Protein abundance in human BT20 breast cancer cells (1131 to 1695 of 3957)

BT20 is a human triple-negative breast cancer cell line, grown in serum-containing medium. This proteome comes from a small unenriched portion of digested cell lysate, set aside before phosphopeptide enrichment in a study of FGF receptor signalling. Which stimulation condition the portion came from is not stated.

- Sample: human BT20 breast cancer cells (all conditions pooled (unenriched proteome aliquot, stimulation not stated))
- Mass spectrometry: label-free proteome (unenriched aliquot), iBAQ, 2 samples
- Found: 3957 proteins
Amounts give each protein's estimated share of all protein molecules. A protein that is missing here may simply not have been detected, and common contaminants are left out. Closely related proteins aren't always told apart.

gene,protein_id,amount (ppm),found_in
MRPS33,Q9Y291,110,2/2
CCDC47,Q96A33,110,2/2
TIMM8A,O60220,110,2/2
KIF5B,P33176,110,2/2
ACTR1A,P61163,110,2/2
UBAP2L,Q14157,110,2/2
PRKAR2A,P13861,110,2/2
RCC1,P18754,110,2/2
EIF3D,O15371,110,2/2
SUGT1,Q9Y2Z0,110,2/2
NSDHL,Q15738,110,2/2
SEC23A,Q15436,110,2/2
PHPT1,Q9NRX4,110,2/2
AP2A1,O95782,110,2/2
TIGAR,Q9NQ88,110,2/2
MRPS23,Q9Y3D9,110,2/2
DPM1,O60762,110,2/2
TMEM43,Q9BTV4,110,2/2
TRIP13,Q15645,110,2/2
TXNL1,O43396,110,2/2
CTNNBL1,Q8WYA6,110,2/2
SRP54,P61011,110,2/2
OXSR1,O95747,110,2/2
MYO1B,O43795,110,2/2
SYPL1,Q16563,110,2/2
KPNA3,O00505,110,2/2
DDX39A,O00148,110,2/2
CSNK1A1,P48729,110,2/2
ALDH18A1,P54886,110,2/2
AK4,P27144,110,2/2
NDUFA13,Q9P0J0,110,2/2
MCM6,Q14566,110,2/2
FUBP3,Q96I24,110,2/2
UCHL3,P15374,110,2/2
TMED4,Q7Z7H5,110,2/2
SRSF5,Q13243,110,2/2
TIMM44,O43615,110,2/2
CHRAC1,Q9NRG0,110,2/2
BCAS2,O75934,110,2/2
CAD,P27708,110,2/2
NDUFS8,O00217,110,2/2
ELOB,Q15370,110,2/2
U2AF1/U2AF1L4,Q01081,110,2/2
EPB41L1,Q9H4G0,110,2/2
SEC24C,P53992,110,2/2
MATR3,P43243,110,2/2
TSTD1,Q8NFU3,110,2/2
CPT1A,P50416,110,2/2
TNPO1,Q92973,110,2/2
GLTP,Q9NZD2,110,2/2
ABCF1,Q8NE71,110,2/2
RPL37A,P61513,110,2/2
DTL,Q9NZJ0,110,2/2
TPM2,P07951,110,2/2
SNX5,Q9Y5X3,110,2/2
GLB1,P16278,110,2/2
PPID,Q08752,100,2/2
PIP4K2C,Q8TBX8,100,2/2
PNPO,Q9NVS9,100,2/2
CRIP2,P52943,100,2/2
SF3B2,Q13435,100,2/2
COPG1,Q9Y678,100,2/2
RAB13,P51153,100,2/2
CARHSP1,Q9Y2V2,100,2/2
SCRN1,Q12765,100,2/2
PARP1,P09874,100,2/2
DARS2,Q6PI48,100,2/2
CKB,P12277,100,2/2
SMN1,Q16637,100,2/2
MCM4,P33991,100,2/2
MRPL41,Q8IXM3,100,2/2
IDH3B,O43837,100,2/2
IVL,P07476,100,2/2
USP10,Q14694,100,2/2
GGH,Q92820,100,2/2
EIF2AK2,P19525,100,2/2
HNRNPUL1,Q9BUJ2,100,2/2
LMNB2,Q03252,100,2/2
CLPTM1L,Q96KA5,100,2/2
BPGM,P07738,100,2/2
UBA2,Q9UBT2,100,2/2
DNPH1,O43598,100,2/2
HMOX2,P30519,100,2/2
EIF3H,O15372,100,2/2
EFTUD2,Q15029,100,2/2
EIF5,P55010,100,2/2
DHODH,Q02127,100,2/2
SEC61B,P60468,100,2/2
GCLC,P48506,100,2/2
DERA,Q9Y315,100,2/2
LMF1,H3BVI4,100,2/2
CTBP1,Q13363,100,2/2
NDUFA4,O00483,100,2/2
MAGOHB,Q96A72,100,2/2
OGDH,Q02218,100,2/2
DUSP3,P51452,100,2/2
ALDH7A1,P49419,100,2/2
AK6,Q9Y3D8,99,2/2
CSRP1,P21291,99,2/2
GMFB,P60983,99,2/2
SDHAF2,Q9NX18,99,2/2
GFM1,Q96RP9,98,2/2
EIF3C/EIF3CL,Q99613,98,2/2
RAE1,P78406,98,2/2
FARSA,Q9Y285,98,2/2
THOC1,Q96FV9,98,2/2
SRSF10,O75494,98,2/2
MB,P02144,98,2/2
COPS7A,Q9UBW8,98,2/2
COQ9,O75208,97,2/2
SEC23B,Q15437,97,2/2
BROX,Q5VW32,97,2/2
GRB2,P62993,97,2/2
CAMK2D,Q13557,97,2/2
ABCF2,Q9UG63,96,2/2
RBM4/RBM4B,Q9BWF3,96,2/2
F11R,Q9Y624,96,2/2
UFD1,Q92890,96,2/2
MCCC1,Q96RQ3,95,2/2
UBXN1,Q04323,95,2/2
VAMP7,P51809,95,2/2
EIF2A,Q9BY44,95,2/2
CDK5,Q00535,95,2/2
COPS3,Q9UNS2,95,2/2
SPTBN1,Q01082,95,2/2
CARS1,P49589,95,2/2
CRK,P46108,95,2/2
NEDD8,Q15843,94,2/2
PPL,O60437,94,2/2
REXO2,Q9Y3B8,94,2/2
SRSF11,Q05519,94,2/2
RPS27,P42677,94,2/2
PDLIM1,O00151,94,2/2
TKFC,Q3LXA3,94,2/2
ITGB1,P05556,93,2/2
ALDH4A1,P30038,93,2/2
PRMT5,O14744,93,2/2
NASP,P49321,93,2/2
PACSIN2,Q9UNF0,93,2/2
PPP5C,P53041,92,2/2
RMDN1,Q96DB5,92,2/2
MESD,Q14696,92,2/2
PPP2R5D,Q14738,92,2/2
TP53RK,Q96S44,92,2/2
MRPL48,Q96GC5,92,2/2
STK24,Q9Y6E0,92,2/2
EMC7,Q9NPA0,92,2/2
PRPS1/PRPS1L1,P60891,92,2/2
VAT1,Q99536,91,2/2
SRP72,O76094,91,2/2
CKAP4,Q07065,91,2/2
POFUT1,Q9H488,91,2/2
STAT3,P40763,91,2/2
SNRNP70,P08621,91,2/2
LPCAT1,Q8NF37,91,2/2
PLS1,Q14651,91,2/2
SH3BGRL,O75368,91,2/2
MEAK7,Q6P9B6,90,2/2
BLVRA,P53004,90,2/2
MRPS7,Q9Y2R9,90,2/2
AGPS,O00116,90,2/2
CNN3,Q15417,90,2/2
PIN4,Q9Y237,89,2/2
MRPS14,O60783,89,2/2
C11orf54,Q9H0W9,89,2/2
SMAP,O00193,89,2/2
PPP3CA,Q08209,89,2/2
MYG1,Q9HB07,89,2/2
CDKN2A,P42771,88,2/2
FAHD1,Q6P587,88,2/2
NDUFA6,P56556,88,2/2
UBE2M,P61081,88,2/2
FEN1,P39748,88,2/2
EDC4,Q6P2E9,88,2/2
LAMTOR1,Q6IAA8,88,2/2
PDXDC1,Q6P996,88,2/2
GIPC1,O14908,88,2/2
DCTN3,O75935,88,2/2
ATG12,O94817,88,2/2
BAX,Q07812,88,2/2
PTRHD1,Q6GMV3,87,2/2
SYNJ2BP,P57105,87,2/2
PPIL3,Q9H2H8,87,2/2
HPCAL1/HPCA,P37235,87,2/2
CASP8,Q14790,87,2/2
EIF4B,P23588,87,2/2
SNX2,O60749,87,2/2
TRMT10C,Q7L0Y3,87,2/2
DEK,P35659,86,2/2
GET4,Q7L5D6,86,2/2
EIF5B,O60841,86,2/2
THOC3,Q96J01,86,2/2
QPRT,Q15274,85,2/2
NIBAN2,Q96TA1,85,2/2
HACD2,Q6Y1H2,85,2/2
RAP2C,Q9Y3L5,85,2/2
RBMX,P38159,85,2/2
TNS3,Q68CZ2,85,2/2
RAD23A,P54725,85,2/2
DDX46,Q7L014,85,2/2
UBA6,A0AVT1,85,2/2
PPIE,Q9UNP9,85,2/2
PYCR3,Q53H96,84,2/2
RRM2,P31350,84,2/2
OVCA2,Q8WZ82,84,2/2
ANXA9,O76027,84,2/2
SSRP1,Q08945,84,2/2
AP2M1,Q96CW1,84,2/2
RAB5A,P20339,84,2/2
NAA10,P41227,83,2/2
CIRBP,Q14011,83,2/2
SCAMP3,O14828,83,2/2
SH3GL1,Q99961,83,2/2
SRPK1,Q96SB4,83,2/2
PRKAR1A,P10644,83,2/2
DCTPP1,Q9H773,83,2/2
CTPS1,P17812,83,2/2
TOMM6,Q96B49,83,1/2
PDHA1,P08559,82,2/2
NDUFAB1,O14561,82,2/2
HM13,Q8TCT9,82,2/2
CTNNB1,P35222,82,2/2
UCHL5,Q9Y5K5,82,2/2
MRPL15,Q9P015,82,2/2
RABIF,P47224,82,2/2
SUCLA2,Q9P2R7,82,2/2
RPS27L,Q71UM5,81,2/2
AP2A2,O94973,81,2/2
LYPLAL1,Q5VWZ2,81,2/2
GNL1,P36915,81,2/2
ACSF2,Q96CM8,81,2/2
AP3D1,O14617,81,2/2
ALDH1B1,P30837,81,2/2
TOR1A,O14656,81,2/2
CPPED1,Q9BRF8,80,2/2
EMC1,Q8N766,80,2/2
NDUFA10,O95299,80,2/2
KRR1,Q13601,80,1/2
RO60,P10155,80,2/2
UFC1,Q9Y3C8,80,2/2
EFS,O43281,80,2/2
COA3,Q9Y2R0,80,2/2
ARPC1A,Q92747,80,2/2
NUP62,P37198,80,2/2
OSTF1,Q92882,79,2/2
CTSA,P10619,79,2/2
PCNP,Q8WW12,79,2/2
POLR1C,O15160,78,2/2
DCTD,P32321,78,2/2
ADIRF,Q15847,78,2/2
SMC2,O95347,77,2/2
NUP58,Q9BVL2,77,2/2
SF3A1,Q15459,77,2/2
HNRNPUL2,Q1KMD3,77,2/2
ABCD3,P28288,77,2/2
TMEM205,Q6UW68,77,2/2
MMGT1,Q8N4V1,77,2/2
CA2,P00918,77,2/2
SF3B1,O75533,77,2/2
ACO1,P21399,77,2/2
HEBP1,Q9NRV9,77,2/2
DNM1L,O00429,76,2/2
DECR1,Q16698,76,2/2
HDDC2,Q7Z4H3,76,2/2
DDAH2,O95865,76,2/2
IER3IP1,Q9Y5U9,75,1/2
LSM14B,Q9BX40,75,2/2
DIABLO,Q9NR28,75,2/2
GMPPA,Q96IJ6,75,2/2
SLC25A13,Q9UJS0,75,2/2
FLII,Q13045,75,2/2
GOSR1,O95249,75,2/2
CLINT1,Q14677,75,2/2
NUP155,O75694,74,2/2
ADSL,P30566,74,2/2
CYFIP1,Q7L576,74,2/2
VPS45,Q9NRW7,74,2/2
PXMP4,Q9Y6I8,74,2/2
TRADD,Q15628,74,2/2
CLPP,Q16740,74,2/2
NDUFA9,Q16795,73,2/2
TOP1,P11387,73,2/2
FAM120A,Q9NZB2,73,2/2
ISOC1,Q96CN7,73,2/2
NUP93,Q8N1F7,73,2/2
GLUL,P15104,73,2/2
TM9SF4,Q92544,73,2/2
CTSZ,Q9UBR2,73,2/2
GNAS,P63092,73,2/2
PPIL1,Q9Y3C6,73,2/2
PURA,Q00577,73,2/2
RTN3,O95197,73,2/2
PSMD9,O00233,73,2/2
MRPL46,Q9H2W6,72,2/2
RPA1,P27694,72,2/2
MVD,P53602,72,2/2
H1-10,Q92522,72,2/2
MRPL50,Q8N5N7,72,2/2
CROT,Q9UKG9,72,2/2
NUDT2,P50583,72,2/2
UBE2A,P49459,72,2/2
NOL3,O60936,72,2/2
SERPINB6,P35237,72,2/2
AP3B1,O00203,72,2/2
CPOX,P36551,72,2/2
FAM98B,Q52LJ0,71,2/2
DYNLT1,P63172,71,2/2
NADK2,Q4G0N4,71,2/2
PRPF40A,O75400,71,2/2
EIF1AX/EIF1AY,P47813,71,2/2
COMMD9,Q9P000,71,2/2
GOSR2,O14653,71,2/2
NCEH1,Q6PIU2,71,2/2
ACBD3,Q9H3P7,70,2/2
ACAD9,Q9H845,70,2/2
PKP3,Q9Y446,70,2/2
SEC31A,O94979,70,2/2
S100A11,P31949,70,2/2
ARL3,P36405,70,2/2
TMEM256,Q8N2U0,70,1/2
NENF,Q9UMX5,70,2/2
KTN1,Q86UP2,70,2/2
ABAT,P80404,70,2/2
PURB,Q96QR8,70,2/2
TM9SF2,Q99805,69,2/2
ACY1,Q03154,69,2/2
NSF,P46459,69,2/2
TIPRL,O75663,69,2/2
ACAA1,P09110,69,2/2
NUDCD2,Q8WVJ2,69,2/2
RAB31,Q13636,69,2/2
GNS,P15586,69,2/2
MAVS,Q7Z434,69,2/2
ENDOG,Q14249,69,2/2
MYH10,P35580,69,2/2
SRM,P19623,69,2/2
SNX6,Q9UNH7,69,2/2
NAPG,Q99747,69,2/2
COLGALT1,Q8NBJ5,68,2/2
PRXL2A,Q9BRX8,68,2/2
B2M,P61769,68,2/2
MRPL14,Q6P1L8,68,2/2
NDUFS1,P28331,68,2/2
DHFR,P00374,68,2/2
STUB1,Q9UNE7,68,2/2
FAM136A,Q96C01,68,2/2
CUL4B,Q13620,68,2/2
LRBA,P50851,68,2/2
S100A16,Q96FQ6,68,2/2
PMPCA,Q10713,68,2/2
RAB21,Q9UL25,68,2/2
SLC35A4,L0R6Q1,67,2/2
PPP4C,P60510,67,2/2
GOLPH3,Q9H4A6,67,2/2
MAPK14,Q16539,67,2/2
CAST,P20810,67,2/2
MRPS22,P82650,67,2/2
GPAA1,O43292,67,2/2
DHTKD1,Q96HY7,67,2/2
ATAD3A/ATAD3B,Q9NVI7,67,2/2
PON2,Q15165,67,2/2
NDUFS4,O43181,67,2/2
TIMM23/TIMM23B,O14925,67,2/2
DIAPH1,O60610,67,2/2
MRPL4,Q9BYD3,67,2/2
STXBP3,O00186,67,2/2
ADH5,P11766,67,2/2
BCCIP,Q9P287,67,2/2
USO1,O60763,66,2/2
OSBP,P22059,66,2/2
LCMT1,Q9UIC8,66,2/2
SLC25A6,P12236,66,2/2
HSP90AB2P,Q58FF8,66,2/2
SGPL1,O95470,66,2/2
SQSTM1,Q13501,66,2/2
EHD4,Q9H223,66,2/2
LUC7L2,Q9Y383,65,2/2
NOSIP,Q9Y314,65,2/2
PITPNA,Q00169,65,2/2
NIPSNAP3A,Q9UFN0,65,2/2
APOO,Q9BUR5,65,2/2
AIF1L,Q9BQI0,65,2/2
FXR1,P51114,65,2/2
NAA15,Q9BXJ9,64,2/2
PIGT,Q969N2,64,2/2
RPL36AL/RPL36A,Q969Q0,64,2/2
MTHFD2,P13995,64,2/2
QDPR,P09417,64,2/2
IPO9,Q96P70,64,2/2
XPNPEP1,Q9NQW7,64,2/2
GSDMD,P57764,63,2/2
HSPA14,Q0VDF9,63,2/2
IFI35,P80217,63,2/2
SRPRB,Q9Y5M8,63,2/2
RDH11,Q8TC12,62,2/2
YIPF3,Q9GZM5,62,2/2
XRN2,Q9H0D6,62,2/2
NTMT1,Q9BV86,62,2/2
HTATSF1,O43719,62,2/2
IPO4,Q8TEX9,62,2/2
DNAJB11,Q9UBS4,62,2/2
ASAH1,Q13510,62,2/2
DCTN1,Q14203,62,2/2
GBA1,P04062,61,2/2
GALK1,P51570,61,2/2
MBNL1,Q9NR56,61,2/2
CRKL,P46109,61,2/2
ILK,Q13418,61,2/2
WDR82,Q6UXN9,61,2/2
RHOG,P84095,61,2/2
DNAJA3,Q96EY1,60,2/2
SGTA,O43765,60,2/2
PBDC1,Q9BVG4,60,2/2
UNC45A,Q9H3U1,60,2/2
LYPLA2,O95372,60,2/2
TBCB,Q99426,60,2/2
MRFAP1,Q9Y605,60,2/2
MAPK3,P27361,60,2/2
ASNS,P08243,60,2/2
VPS4A,Q9UN37,60,2/2
BCL2L13,Q9BXK5,60,2/2
SRP68,Q9UHB9,60,2/2
PDHX,O00330,59,2/2
PGRMC2,O15173,59,2/2
HGS,O14964,59,2/2
BCKDHA,P12694,59,2/2
MRPS16,Q9Y3D3,59,2/2
ANXA1,P04083,59,2/2
PTMA,P06454,59,2/2
NELFA,Q9H3P2,59,2/2
CTSC,P53634,59,2/2
RNPS1,Q15287,59,2/2
CKS1B,P61024,59,2/2
CHMP1B,Q7LBR1,59,2/2
DNAJB6,O75190,59,2/2
EPCAM,P16422,59,2/2
FKBP10,Q96AY3,59,2/2
AASDHPPT,Q9NRN7,59,2/2
RECQL,P46063,59,2/2
CTSH,P09668,59,2/2
PRPF8,Q6P2Q9,59,2/2
SELENOF,O60613,59,2/2
SYNGR2,O43760,58,2/2
IDI1,Q13907,58,2/2
SNRNP200,O75643,58,2/2
IFITM3,Q01628,58,2/2
GNAO1,P09471,58,2/2
PBXIP1,Q96AQ6,58,2/2
SCARB2,Q14108,58,2/2
STK26,Q9P289,58,2/2
HNRNPR,O43390,58,2/2
PDE6D,O43924,58,2/2
SCFD1,Q8WVM8,57,2/2
GSTM1,P09488,57,2/2
SDF4,Q9BRK5,57,2/2
TOR1AIP1,Q5JTV8,57,2/2
PAK4,O96013,57,2/2
SMAP1,Q8IYB5,57,2/2
PTP4A2/PTP4A1,Q12974,57,2/2
STK3,Q13188,57,2/2
SDF2,Q99470,57,2/2
TTC9C,Q8N5M4,57,2/2
CASP3,P42574,56,2/2
ZNF207,O43670,56,2/2
EMC2,Q15006,56,2/2
MRI1,Q9BV20,56,2/2
CLTA,P09496,56,2/2
MTCH1,Q9NZJ7,56,2/2
STEAP4,Q687X5,56,2/2
NCKAP1,Q9Y2A7,56,2/2
TRAPPC3,O43617,56,2/2
STXBP2,Q15833,56,2/2
CSK,P41240,56,2/2
MSH2,P43246,56,2/2
PTCD3,Q96EY7,56,2/2
BRI3BP,Q8WY22,56,2/2
RRAS,P10301,56,2/2
C8orf33,Q9H7E9,55,2/2
ORMDL1/ORMDL2,Q9P0S3,55,2/2
VPS28,Q9UK41,55,2/2
CLUH,O75153,55,2/2
CFDP1,Q9UEE9,55,2/2
PNPT1,Q8TCS8,55,2/2
SCO1,O75880,55,2/2
PITRM1,Q5JRX3,55,2/2
CHCHD3,Q9NX63,55,2/2
SLC7A5,Q01650,55,2/2
MBNL2,Q5VZF2,55,2/2
ABI1,Q8IZP0,55,2/2
TPM1,P09493,55,2/2
COMMD2,Q86X83,55,2/2
MRE11,P49959,55,2/2
PADI2,Q9Y2J8,55,2/2
NRBP1,Q9UHY1,55,2/2
MRPL23,Q16540,55,2/2
NCSTN,Q92542,55,2/2
TMT1A,Q9H8H3,55,2/2
POLR2H,P52434,54,2/2
MTA2,O94776,54,2/2
HSPBP1,Q9NZL4,54,2/2
ZBTB8OS,Q8IWT0,54,2/2
SORT1,Q99523,54,2/2
CCAR2,Q8N163,54,2/2
SEPHS1,P49903,54,2/2
DUSP23,Q9BVJ7,54,2/2
STT3B,Q8TCJ2,54,2/2
MOV10,Q9HCE1,53,2/2
PDLIM5,Q96HC4,53,2/2
AP3M1,Q9Y2T2,53,2/2
LAMTOR3,Q9UHA4,53,2/2
FNTA,P49354,53,2/2
EIF2B1,Q14232,53,2/2
MAGED2,Q9UNF1,53,2/2
AIP,O00170,53,2/2
ATPAF1,Q5TC12,53,2/2
ARFGAP1,Q8N6T3,53,2/2
UFL1,O94874,53,2/2
TUBB3,Q13509,53,2/2
HEXIM1,O94992,53,2/2
RBBP4,Q09028,53,2/2
PPME1,Q9Y570,53,2/2
AKR1D1,P51857,53,2/2
SF3B4,Q15427,52,2/2
POLE3,Q9NRF9,52,2/2
PIGS,Q96S52,52,2/2
NFU1,Q9UMS0,52,2/2
YES1/FYN,P07947,52,2/2
NR2C2AP,Q86WQ0,52,2/2
NDUFA12,Q9UI09,52,2/2
MRPS21,P82921,52,2/2
EI24,O14681,52,2/2
MRPL38,Q96DV4,52,2/2
CZIB,Q9NWV4,52,2/2
TST,Q16762,52,2/2
ARL2,P36404,52,2/2
DPP7,Q9UHL4,52,2/2
SMS,P52788,52,2/2
UBL4A,P11441,52,2/2
HMGCL,P35914,52,2/2
UQCRFS1,P47985,52,2/2
PGM3,O95394,52,2/2
GRSF1,Q12849,52,2/2
IGF2BP3,O00425,51,2/2
EPB41L2,O43491,51,2/2
RAB8A,P61006,51,2/2
CLIC3,O95833,51,2/2
GLRX5,Q86SX6,51,2/2
PTRH2,Q9Y3E5,51,2/2
FAM114A1,Q8IWE2,51,2/2
PITPNB,P48739,51,2/2
ALDH5A1,P51649,51,2/2
ACSL3,O95573,51,2/2
DR1,Q01658,50,2/2
CHORDC1,Q9UHD1,50,2/2
PTGFRN,Q9P2B2,50,2/2
CISD1,Q9NZ45,50,2/2
AAGAB,Q6PD74,50,2/2
TMED5,Q9Y3A6,50,2/2
SF3A2,Q15428,50,2/2
LBR,Q14739,50,2/2
DDRGK1,Q96HY6,50,2/2
ADPGK,Q9BRR6,50,2/2
CLN6,Q9NWW5,50,2/2
RDH10,Q8IZV5,50,2/2
TRAM1,Q15629,50,2/2